## Oryza sativa Expansin-A2 (EXPA2) [Q40636]

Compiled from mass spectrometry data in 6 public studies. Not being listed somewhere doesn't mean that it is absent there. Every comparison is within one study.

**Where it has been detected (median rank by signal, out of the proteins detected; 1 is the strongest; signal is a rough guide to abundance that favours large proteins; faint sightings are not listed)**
seed	#630 of 6000 (1 study)
leaf (Oryza sativa with Magnaporthe oryzae)	#410 of 2300 (1 study)
leaf	#900 of 6200 (5 studies, 230 to 2200)
shoot (Oryza sativa with Rhizoctonia solani)	#2400 of 4300 (1 study)
shoot	#2400 of 4300 (1 study)

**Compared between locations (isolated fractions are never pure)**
seed vs leaf [Oryza sativa]: 1.9-fold higher (n=3)